Rattus norvegicus Heterogeneous nuclear ribonucleoprotein A1 (Hnrnpa1)

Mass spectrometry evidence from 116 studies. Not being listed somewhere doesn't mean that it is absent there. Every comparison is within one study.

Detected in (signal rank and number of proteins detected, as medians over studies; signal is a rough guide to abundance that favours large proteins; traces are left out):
heart primordium — no. 49 of 7200 (1 study)
INS-1 cells — no. 49 of 5000 (1 study)
thymus — no. 58 of 3800 (1 study)
primitive heart tube — no. 82 of 7100 (1 study)
ependymal cells — no. 49 of 1100 (1 study)
ovary — no. 82 of 2400 (1 study)
atrial cardiomyocytes — no. 120 of 4400 (1 study)
cortical neurons — no. 110 of 3300 (2 studies, 96 to 120)
spleen — no. 120 of 2600 (1 study)
INS-1 832/13 cells — no. 140 of 3200 (1 study)
bone marrow mesenchymal stromal cells — no. 220 of 7300 (1 study)
R28 cells — no. 200 of 4200 (1 study)
astrocytes — no. 150 of 2200 (2 studies, 100 to 200)
INS-1E cells — no. 260 of 6300 (2 studies, 100 to 430)
lung — no. 260 of 5100 (3 studies, 220 to 540)
RCS cells — no. 240 of 3400 (1 study)
cultured neuronal cells — no. 370 of 6300 (1 study)
cerebellum molecular layer — no. 340 of 5100 (1 study)
C6 cells — no. 160 of 1100 (2 studies, 89 to 220)
cerebral cortex — no. 300 of 3900 (1 study)
cardiomyocytes — no. 310 of 3500 (4 studies, 160 to 780)
glomerulus — no. 460 of 6200 (1 study)
NR8383 cells — no. 380 of 3700 (2 studies, 370 to 400)
medial prefrontal cortex — no. 440 of 4500 (1 study)
skin — no. 180 of 780 (1 study)
colon — no. 280 of 1800 (1 study)
retina — no. 160 of 520 (2 studies, 110 to 200)
cerebellar white matter — no. 490 of 4900 (1 study)
PC12 cells — no. 460 of 3600 (3 studies, 67 to 540)
right atrium — no. 620 of 5700 (1 study)
periodontal ligament — no. 120 of 190 (1 study)
trigeminal ganglion — no. 580 of 4800 (1 study)
left atrium — no. 630 of 5600 (1 study)
neocortex — no. 480 of 3300 (1 study)
nucleus accumbens — no. 670 of 5900 (2 studies, 570 to 760)
hippocampus — no. 580 of 4200 (10 studies, middle half 520 to 700)
testis — no. 500 of 3000 (4 studies, 310 to 630)
brain — no. 510 of 3000 (8 studies, middle half 370 to 570)
medial amygdala — no. 640 of 4500 (1 study)
skeletal muscle — no. 520 of 2600 (2 studies, 450 to 590)
cardiomyocyte-neuron co-culture — no. 520 of 2500 (1 study)
visual cortex — no. 460 of 1900 (1 study)
cardiac fibroblasts — no. 550 of 2800 (1 study)
left ventricle — no. 800 of 5400 (1 study)
heart ventricle — no. 520 of 2100 (1 study)
submandibular gland — no. 790 of 4700 (1 study)
oligodendrocyte precursor cells — no. 700 of 3400 (1 study)
NR8383 macrophages — no. 440 of 1300 (1 study)
spinal cord — no. 950 of 5500 (4 studies, 350 to 1500)
bronchoalveolar lavage fluid — no. 420 of 1100 (1 study)
right ventricle — no. 720 of 3200 (2 studies, 650 to 800)
kidney tubules — no. 990 of 5900 (1 study)
kidney — no. 820 of 4000 (6 studies, 570 to 1400)
frontal cortex — no. 1000 of 5800 (2 studies, 890 to 1200)
heart — no. 800 of 3200 (10 studies, middle half 680 to 940)
liver — no. 890 of 3300 (13 studies, middle half 860 to 1000)
heart left ventricle — no. 940 of 3300 (4 studies, 600 to 1700)
neurointermediate lobe of pituitary — no. 1400 of 7400 (2 studies, 1200 to 1700)
spinal dorsal horn — no. 720 of 1700 (1 study)
lateral septum — no. 1200 of 3800 (1 study)
biotube graft — no. 770 of 1600 (1 study)
prostate — no. 1300 of 3900 (1 study)
muscle — no. 790 of 1400 (1 study)
primary hepatocytes — no. 1100 of 2200 (1 study)
spermatids — no. 1600 of 4200 (1 study)
spermatocytes — no. 1800 of 4300 (1 study)
Sertoli cells — no. 1800 of 4400 (1 study)

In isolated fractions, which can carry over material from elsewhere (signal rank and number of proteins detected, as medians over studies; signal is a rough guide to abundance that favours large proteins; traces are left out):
INS-1E cells, nucleus — no. 33 of 9300 (1 study)
forebrain, nucleus — no. 15 of 850 (1 study)
INS-1E cells, membranes — no. 160 of 9300 (1 study)
cultured neuronal cells, culture medium — no. 110 of 2900 (1 study)
cardiomyocytes, membranes and myofilaments — no. 93 of 1500 (1 study)
spermatids, manchette — no. 100 of 1700 (1 study)
liver, microsomes — no. 260 of 5400 (1 study)
C6 cells, culture medium — no. 100 of 630 (1 study)
cultured neurons, membranes — no. 220 of 2300 (1 study)
L6 myoblasts, membranes — no. 400 of 6200 (1 study)
PC12 cells, culture medium — no. 200 of 1600 (2 studies, 93 to 310)
NR8383 cells, culture medium — no. 180 of 780 (1 study)
hippocampus, synaptoneurosomes — no. 480 of 3800 (1 study)
juxtamedullary renal cortex, depleted of abundant proteins — no. 380 of 1500 (1 study)
outer renal cortex, depleted of abundant proteins — no. 400 of 1500 (1 study)
brain, synaptic vesicles — no. 620 of 3200 (1 study)
INS-1E cells, cytoplasm — no. 990 of 6800 (1 study)

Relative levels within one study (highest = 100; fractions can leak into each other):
spleen 100, lung 64, brain 43, testis 37, down to skeletal muscle 20
fractions of INS-1E cells: nucleus 100, whole 22, membranes 21, cytoplasm 3

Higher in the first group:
liver of male Sprague-Dawley rats; pork protein diet vs casein diet: 1.5-fold (n=10)

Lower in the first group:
membrane-enriched fraction of rat L6 myoblast cell line differentiated into myotubes; 7-day myotubes vs undifferentiated myoblasts: 1.4-fold (n=3)
secreted proteins in the culture medium of rat PC12 cells; VAMP7 knockout vs wild type: 5.1-fold (n=3)

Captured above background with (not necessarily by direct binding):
RNA-interactome-capture pull-downs from cultured neonatal rat cardiomyocytes; UV crosslinked vs non-crosslinked, phenylephrine-treated cells: 3.6-fold (n=2)
RFP-Trap pull-downs from neonatal rat ventricular myocytes; PDE3A1-mCherry pull-down vs mCherry alone: quantified only in PDE3A1 bait (n=3)

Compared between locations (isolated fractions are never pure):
Rattus norvegicus; brain vs liver: 1.9-fold higher (n=3)
Rattus norvegicus; C6 glioma cells vs astrocytes: 2-fold higher (n=11)
Rattus norvegicus; cardiac fibroblasts vs cardiomyocytes: 1.6-fold higher (n=3)
Rattus norvegicus INS-1E cells; cytoplasm vs total lysate: 8.7-fold lower (n=3)
Rattus norvegicus INS-1E cells; nucleus vs total lysate: 4.4-fold higher (n=3)
Rattus norvegicus; tubules vs glomeruli, after ex vivo perifusion: 2.3-fold lower (n=3)
Rattus norvegicus; lung vs kidney: 1.5-fold higher (n=4)
Rattus norvegicus; testis vs liver, both fresh frozen: 1.9-fold higher (n=4)
Rattus norvegicus; testis vs liver: 1.6-fold higher (n=3)

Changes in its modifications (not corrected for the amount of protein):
S2 phosphorylation (P04256): differentiated rat L6 myotubes; aripiprazole vs untreated: 1.9-fold higher (n=4)
S2 phosphorylation (P04256): differentiated rat L6 myotubes; hyperosmotic stress vs untreated: 2.5-fold higher (n=3)
S4 phosphorylation (P04256): differentiated rat L6 myotubes; hyperosmotic stress vs untreated: 3-fold lower (n=3)